## Phosphoglucomutase-1 (PGM1), Macaca fascicularis [Q4R5E4]

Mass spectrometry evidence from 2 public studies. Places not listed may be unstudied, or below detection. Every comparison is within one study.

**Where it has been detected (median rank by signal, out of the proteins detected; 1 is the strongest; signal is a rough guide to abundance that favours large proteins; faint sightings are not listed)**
spinal cord: #140 of 5200 (1 study)
cerebral cortex: #290 of 5300 (1 study)

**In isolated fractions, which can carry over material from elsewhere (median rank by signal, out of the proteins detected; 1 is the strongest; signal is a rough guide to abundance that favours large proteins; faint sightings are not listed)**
cerebral cortex, synaptosomes: #1800 of 7900 (1 study)